**Homo sapiens ZHX1, Zinc fingers and homeoboxes protein 1**

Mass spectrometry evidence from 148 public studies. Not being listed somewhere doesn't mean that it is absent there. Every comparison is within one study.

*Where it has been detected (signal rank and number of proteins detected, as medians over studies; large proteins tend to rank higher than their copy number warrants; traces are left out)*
* melanoma cells	#1400 of 7400 (1 study)
* D283 Med cells	#2800 of 9600 (1 study)
* MEL202 R625G-DEG cells	#2900 of 7900 (1 study)
* Flp-In T-REx 293 cells	#3000 of 8300 (1 study)
* SEM cells	#3800 of 8100 (1 study)
* soleus muscle	#3200 of 5800 (1 study)
* RKO cells	#3500 of 7000 (5 studies, 2000 to 4200)
* LM2 cells	#3700 of 7100 (1 study)
* A1847 cells	#2900 of 4400 (1 study)
* breast	#3800 of 7300 (1 study)
* Huh7 cells	#4400 of 9800 (3 studies, 2300 to 5100)
* MCF7 cells	#3800 of 7300 (8 studies, middle half 3500 to 4300)
* 1321N1 cells	#4700 of 11000 (1 study)
* A375 cells	#4000 of 7600 (2 studies, 2200 to 5800)
* SaOS-2 cells	#3400 of 5400 (2 studies, 2600 to 4200)
* U2OS cells	#4000 of 7400 (7 studies, 2800 to 6600)
* HLE-B3 cells	#3100 of 4600 (1 study)
* KG-1 cells	#3600 of 6000 (1 study)
* SK-MEL-28 cells	#4900 of 11000 (1 study)
* K562 cells	#3900 of 7100 (10 studies, middle half 3500 to 4600)
* KG-1a cells	#3600 of 6000 (1 study)
* HaCaT cells	#3800 of 6600 (1 study)
* HaCaT cells (Homo sapiens with Human alphaherpesvirus 1)	#3900 of 6600 (1 study)
* NALM-6 cells	#4400 of 8100 (1 study)
* HEK293 cells	#4300 of 7600 (12 studies, middle half 3900 to 5200)
* HAP1 cells	#4200 of 7200 (4 studies, 3900 to 4800)
* 22Rv1 cells	#4300 of 7300 (1 study)
* Merkel cell carcinoma xenograft tumor (Homo sapiens with Mus musculus)	#5200 of 11000 (1 study)
* exocrine pancreas	#4200 of 6700 (1 study)
* cultured breast cell line	#4200 of 6900 (1 study)
* GSC456 glioblastoma stem cells	#4300 of 7000 (1 study)
* SH-SY5Y cells	#4800 of 8700 (5 studies, 4100 to 6000)
* VCaP cells	#4400 of 7100 (1 study)
* HEK293T cells	#4600 of 8000 (10 studies, middle half 4200 to 5000)
* K029A cells	#4200 of 6300 (1 study)
* MCF10A cells	#4200 of 6300 (1 study)
* JJN-3 cells	#4900 of 8400 (1 study)
* MDA-MB-231 cells	#5200 of 9500 (2 studies, 4500 to 5900)
* KBM-7 cells	#4700 of 7500 (1 study)
* Mast97 cells	#5100 of 8700 (1 study)
* TIG-3 cells	#4500 of 6700 (1 study)
* HMC3 cells	#5000 of 8100 (2 studies, 4500 to 5500)
* gastric cancer cell lines	#4800 of 7500 (1 study)
* KM12 cells	#4600 of 6700 (1 study)
* pancreatic islets	#4700 of 6900 (1 study)
* Jurkat cells	#5000 of 7700 (3 studies, 4200 to 5000)
* KYSE-270 cells	#5100 of 8300 (1 study)
* BT-20 cells	#5100 of 8100 (1 study)
* KCNR cells	#5300 of 8700 (1 study)
* prostate cancer cells	#5600 of 9600 (1 study)
* A549 cells (Homo sapiens with Influenza A virus)	#5400 of 8800 (2 studies, 5000 to 5800)
* MAST109 cells	#5400 of 8700 (1 study)
* T47D cells	#4800 of 6900 (1 study)
* head and neck squamous cell carcinoma tumor	#5600 of 9200 (1 study)
* BT-549 cells	#4900 of 7000 (1 study)
* MCF7 and T47D cells	#5100 of 7400 (1 study)
* BE(2)-C cells	#5100 of 7400 (1 study)
* ARPE-19 cells	#5400 of 8300 (1 study)
* HT-29 cells	#5700 of 9100 (3 studies, 4600 to 6200)
* HCT116 cells	#5700 of 9000 (3 studies, 4800 to 6900)
* lymphoma cell lines	#5800 of 9100 (1 study)
* induced pluripotent stem cells	#5400 of 7900 (1 study)
* LP-1 cells	#5500 of 8100 (1 study)
* 293T cells	#5300 of 7600 (1 study)
* medulloblastoma	#5500 of 8200 (1 study)
* RC-K8 cells	#5400 of 7800 (1 study)
* medulloblastoma tumor	#5600 of 8300 (1 study)
* NCI-H929 cells	#5900 of 8500 (1 study)
* LS180 cells	#7200 of 11000 (1 study)

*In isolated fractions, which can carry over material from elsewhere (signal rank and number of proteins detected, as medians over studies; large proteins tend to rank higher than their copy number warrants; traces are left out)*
* HEK293T cells, REEP5-positive ER membrane vesicles	#660 of 3700 (1 study)
* Huh7 cells, nucleus	#1200 of 4200 (1 study)
* HEK293T cells, microsomes	#1800 of 6400 (1 study)

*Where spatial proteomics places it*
* nucleus	NCI-H1568 cells, NCI-H1975 cells, NCI-H2009 cells, NCI-H727 cells, liver, HEK293 cells, SGBS adipocytes
* nucleosol	HCC827 cells, MCF7 cells, NCI-H322 cells

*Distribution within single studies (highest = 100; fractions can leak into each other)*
* autonomic ganglia cancer cell lines 100, prostate cancer cell lines 87, bone cancer cell lines 84, esophagus cancer cell lines 63, down to kidney cancer cell lines 34
* SK-BR-3 cells 100, HCC1569 cells 81, HCC1937 cells 53, LCC2 cells 52, down to HCC1954 cells 39
* HCC1419 cells 100, MDA-MB-157 cells 67, T47D cells 61, HCC38 cells 53, down to BT-20 cells 34
* U2OS cells 100, HEK293T cells 88, RPE1 cells 46, HCT116 cells 40
* fractions of neural stem cells: nucleus 100, cytosol 55, whole 44
* fractions of HEK293T cells: REEP5-positive ER membrane vesicles 100, microsomes 31, whole 17
* fractions of HEK293T cells: SEC61b-positive ER membrane vesicles 100, microsomes 55, whole 29

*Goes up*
* human A1847 ovarian cancer cells; thalidomide-degrader-resistant vs parental: 2.1x (n=4)
* primary B cells isolated from human peripheral blood and cultured; EBV infection (2 days) vs uninfected: 2.2x (n=3)
* primary B cells isolated from human peripheral blood and cultured; EBV infection (4 days) vs uninfected: 2.5x (n=3)
* primary B cells isolated from human peripheral blood and cultured; EBV infection (7 days) vs uninfected: 2x (n=3)
* primary B cells isolated from human peripheral blood and cultured; EBV infection (14 days) vs uninfected: 1.6x (n=3)
* primary B cells isolated from human peripheral blood and cultured; EBV infection (28 days) vs uninfected: 1.5x (n=3)
* embryoid bodies differentiated from human H9 embryonic stem cells vs human H9 embryonic stem cells; embryoid body differentiation vs undifferentiated stem cells: 1.4x (n=3)
* human hiPSC-derived Ngn2-induced neurons vs human hiPSCs; Ngn2-induced neurons (18 days) vs hiPSCs: 3x (n=2)
* H9 human embryonic stem cells differentiating into induced neurons by NGN2 induction; day 2 vs day 0 of neuronal differentiation: 1.4x (n=2)
* H9 human embryonic stem cells differentiating into induced neurons by NGN2 induction; day 4 vs day 0 of neuronal differentiation: 2.9x (n=2)
* H9 human embryonic stem cells differentiating into induced neurons by NGN2 induction; day 6 vs day 0 of neuronal differentiation: 3.2x (n=2)
* H9 human embryonic stem cells differentiating into induced neurons by NGN2 induction; day 8 vs day 0 of neuronal differentiation: 3.7x (n=2); this study has 2 more such comparisons
* human iPSC-derived cells carrying doxycycline-inducible NGN2, cultured feeder-free; day 7 of neuronal induction vs undifferentiated iPSCs: 8.1x (n=3)
* human iPSC-derived cells carrying doxycycline-inducible NGN2, cultured feeder-free; day 14 of neuronal induction vs undifferentiated iPSCs: 5.8x (n=3)
* human KOLF2.1J iPSCs differentiated into neurons in culture; day 3 of neuronal differentiation vs undifferentiated iPSCs: quantified only in day 3 (n=5)
* human KOLF2.1J iPSCs differentiated into neurons in culture; day 7 of neuronal differentiation vs undifferentiated iPSCs: quantified only in day 7 (n=5)
* human KOLF2.1J iPSCs differentiated into neurons in culture; day 10 of neuronal differentiation vs undifferentiated iPSCs: quantified only in day 10 (n=5)
* human KOLF2.1J iPSCs differentiated into neurons in culture; day 14 of neuronal differentiation vs undifferentiated iPSCs: quantified only in day 14 (n=5)
* human KOLF2.1J iPSCs differentiated into neurons in culture; day 21 of neuronal differentiation vs undifferentiated iPSCs: quantified only in day 21 (n=5)
* human Ff-I01 iPSCs differentiated into hepatocyte-like cells in 2D culture; day 7 of differentiation vs day 0 iPSCs: 2.5x (n=3)
* human Ff-I01 iPSCs differentiated into hepatocyte-like cells in 2D culture; day 9 of differentiation vs day 0 iPSCs: 4.4x (n=3)
* human Ff-I01 iPSCs differentiated into hepatocyte-like cells in 2D culture; day 11 of differentiation vs day 0 iPSCs: 4.8x (n=3)
* human Ff-I01 iPSCs differentiated into hepatocyte-like cells in 2D culture; day 13 of differentiation vs day 0 iPSCs: 5.4x (n=3)
* human Ff-I01 iPSCs differentiated into hepatocyte-like cells in 2D culture; day 21 of differentiation vs day 0 iPSCs: 2.9x (n=3)
* liver tissue from patients with hepatocellular carcinoma; hepatocellular carcinoma tumor vs adjacent non-tumor tissue: 1.7x (n=124)
* human MCF7 breast cancer cells; tamoxifen-resistant (TAMR) vs parental, both serum-starved and unstimulated: 1.6x (n=3)
* human MCF7 breast cancer cells; tamoxifen-resistant (TAMR) cells with 4-hydroxytamoxifen vs parental cells in normal medium: 1.7x (n=3)
* hSYN1::dTomato-positive cells FACS-sorted from telencephalic organoids grown from human H9 dual reporter stem cells; day 120 vs day 40 in hSYN1::dTomato+ neurons: 2.3x (n=3)
* human SK-N-BE2 neuroblastoma cells expressing Cas9; MPP8 knockout vs non-targeting control: 1.7x (n=3)
* human umbilical vein endothelial cells (HUVEC) cultured under flow or static conditions; laminar shear stress vs static: 2.1x (n=4)
* human umbilical vein endothelial cells (HUVEC) cultured under flow or static conditions; oscillatory shear stress vs static: 1.9x (n=4)

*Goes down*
* surgically resected breast tissue from patients with triple-negative breast cancer; triple-negative breast tumor vs matched adjacent non-tumor tissue: 4.5x (n=9)
* cultured human cells; covalent PIN1 inhibitor CL41 vs DMSO: 1.7x (n=2)
* cultured human cells; covalent PIN1 inhibitor CL71 vs DMSO: 1.4x (n=2)
* human HEK293 wild-type cells; hypoxia (1% O2, 1 week) vs normoxia (21% O2): 1.7x (n=3)
* human HEK293T cells; CerS6-Flag transfection vs empty vector: 1.7x (n=4)
* human induced pluripotent stem cells 201B7 vs human dermal fibroblasts HDF1388 in culture; iPSC 201B7 vs parental dermal fibroblasts: quantified only in Fibroblasts (n=3)
* human K562 cells with SNORD98 gene inactivated; PMA vs untreated, in SNORD98-inactivated cells: 1.7x (n=4)
* human K562 cells with SNORD91A gene inactivated; PMA vs untreated, in SNORD91A-inactivated cells: quantified only in SNORD91A KO untreated (n=4)
* human MCF10A cells; TGF-β1 (10 days) vs untreated: 1.5x (n=2)
* human MDA-MB-231 breast cancer cells; palbociclib (7 days) vs DMSO, in serum-containing medium: 1.5x (n=2)
* human MDA-MB-231 breast cancer cells; palbociclib (7 days) vs DMSO, serum-free medium for the last 24 h: 1.5x (n=3)
* human NCI-H1944 lung adenocarcinoma cells; IFN-γ (48 h) vs no IFN-γ, both with negative control siRNA: 1.6x (n=3)
* human NCI-H1944 lung adenocarcinoma cells; IFN-γ (48 h) vs no IFN-γ, both with PTP4A1 siRNA: 1.3x (n=3)
* human OMM2.5 uveal melanoma cells expressing Cas9 with a doxycycline-inducible CDS2 sgRNA; doxycycline-induced CDS2 knockout vs DMSO vehicle: 1.5x (n=3)
* human PANC-1 pancreatic cancer cells; RMC-7977 (168 h) vs DMSO: 1.6x (n=3)
* human PaTu-8902 pancreatic cancer cells; 5 uM brequinar (7 days) vs DMSO: 1.4x (n=3)
* human PC3 cells; compound T (48 h) vs DMSO: 1.7x (n=3)
* in vitro differentiated human SGBS adipocytes; 10 µM TBBPA vs DMSO (8 days): 2.5x (n=4)
* in vitro differentiated human SGBS adipocytes; 10 µM TCBPA vs DMSO (8 days): 1.8x (n=4)
* human SH-SY5Y neuroblastoma cells; differentiated vs undifferentiated, wild type: 1.6x (n=3)
* human THP-1 cells; Semliki Forest virus infection vs mock: 2.6x (n=4)
* human U937 promonocytic cells; DON vs untreated: 1.3x (n=3)
* human U937 promonocytic cells; DON plus prostratin vs untreated: 1.4x (n=3)

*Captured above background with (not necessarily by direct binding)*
* biotinylated DNA pull-downs from nuclear extracts of human glioblastoma stem cells; IQGAP3 promoter region 1 DNA pull-down vs control pull-down: quantified only in promoter region 1 (n=2)
* biotinylated DNA pull-downs from nuclear extracts of human glioblastoma stem cells; IQGAP3 promoter region 2 DNA pull-down vs control pull-down: quantified only in promoter region 2 (n=2)
* anti-FLAG pull-downs from human HAP1 cells; HDAC1-FLAG pull-down vs control pull-down: quantified only in HDAC1-FLAG (n=3)
* GlcNAz click-chemistry pull-downs from human HEK293T cells; GlcNAz labeling vs no GlcNAz: 6.7x (n=3)
* streptavidin pull-downs of biotinylated proteins from human HEK293T cells expressing miniTurbo fusions; MAFG miniTurbo pull-down (DMSO) vs NLS-miniTurbo control: quantified only in MAFG DMSO (n=2)
* immunoprecipitates from human U2OS cells; anti-SUMO2/3 IP vs control IgG IP, in wild-type cells: quantified only in WT SUMO2/3 IP (n=3)
* immunoprecipitates from human U2OS cells; anti-SUMO2/3 IP vs control IgG IP, in SENP3 knockout cells: quantified only in KO SUMO2/3 IP (n=3)
* RIME chromatin pull-downs from human VCaP cells; SUMO2/3 pull-down vs IgG control pull-down, vehicle-treated: quantified only in SUMO DMSO vehicle (n=3)

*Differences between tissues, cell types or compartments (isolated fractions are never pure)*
* human HEK293T cells expressing cleavable epitope-tagged REEP5; microsomes vs cell lysate: 1.9x higher (n=3)
* human HEK293T cells expressing cleavable epitope-tagged SEC61b; microsomes vs cell lysate: 1.9x higher (n=3)
* human neural stem cells; nucleus vs whole cell input: 2.1x higher (n=4)
* human neural stem cells; nucleus vs cytosol: 1.7x higher (n=4)

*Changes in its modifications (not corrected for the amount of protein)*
* S156 phosphorylation (Q9UKY1): human OVCAR5 ovarian cancer cells; cisplatin for 24 h vs untreated, V5 control cells: quantified only in V5 untreated (n=4)
* S202 phosphorylation (Q9UKY1): human 5637 bladder cancer cells; hypoxia and glucose deprivation vs normoxia and glucose-replete: 2.8x higher (n=3)
* S202 phosphorylation (Q9UKY1): human BL-2 Burkitt lymphoma cells; 30 min anti-IgM stimulation vs unstimulated, both with DMSO solvent: 1.8x higher (n=2)
* S202 phosphorylation (Q9UKY1): human BT-474 cells; 10% serum (10 min) vs untreated: 2.8x higher (n=4)
* S202 phosphorylation (Q9UKY1): human cardiac myocytes (HCM) in culture; 10% serum (10 min) vs untreated: 4.4x higher (n=4)
* S202 phosphorylation (Q9UKY1): human DLD-1 cells; 10% serum (10 min) vs untreated: 2.1x higher (n=4)
* S202 phosphorylation (Q9UKY1): human HaCaT cells; 10% serum (10 min) vs untreated: 5.5x higher (n=4)
* S202 phosphorylation (Q9UKY1): human MCF7 breast cancer cells; tamoxifen-resistant (TAMR) vs parental, both serum-starved and unstimulated: 11x higher (n=3)
* S202 phosphorylation (Q9UKY1): human ML-1 cells; 10% serum (10 min) vs untreated: 1.8x higher (n=4)
* S202 phosphorylation (Q9UKY1): human OVCAR5 ovarian cancer cells; cisplatin for 24 h vs untreated, V5 control cells: 1.7x lower (n=4)
* S202 phosphorylation (Q9UKY1): human OVCAR5 ovarian cancer cells; cisplatin for 24 h vs untreated, V5-CT45 cells: 2.5x lower (n=4)
* S26 phosphorylation (Q9UKY1): human OVCAR5 ovarian cancer cells; cisplatin for 24 h vs untreated, V5-CT45 cells: 3.1x lower (n=4)
* S47 and/or S48 phosphorylation (Q9UKY1): human retinal pigment epithelial cells; USP7 inhibitor (2 h) vs untreated: 1.5x lower (n=3)
* S47 and/or S48 phosphorylation (Q9UKY1): human retinal pigment epithelial cells; USP7 inhibitor (4 h) vs untreated: 1.5x lower (n=2)
* S47 and/or S48 phosphorylation (Q9UKY1): human retinal pigment epithelial cells; okadaic acid vs untreated: 1.6x lower (n=3)
* S639 phosphorylation (Q9UKY1): human OVCAR5 ovarian cancer cells; cisplatin for 24 h vs untreated, V5-CT45 cells: 1.5x lower (n=4)
* T568 phosphorylation (Q9UKY1): human BT-474 cells; 10% serum (10 min) vs untreated: 2.6x lower (n=4)